uda-1, Nucleoside-diphosphatase uda-1, Caenorhabditis elegans

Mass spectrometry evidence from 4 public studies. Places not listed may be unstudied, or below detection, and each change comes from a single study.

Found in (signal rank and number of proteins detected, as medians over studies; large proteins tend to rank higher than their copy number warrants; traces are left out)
- young adult | no. 2800 of 4900 (1 study)
- whole animal | no. 3600 of 6000 (1 study)
- whole organism | no. 3400 of 5300 (1 study)

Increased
- 1-day-old adult Caenorhabditis elegans sek-1 mutant worms | cisplatin (300 ug/ml, 6 h) vs untreated, in sek-1 mutants | 1.3x (n=4)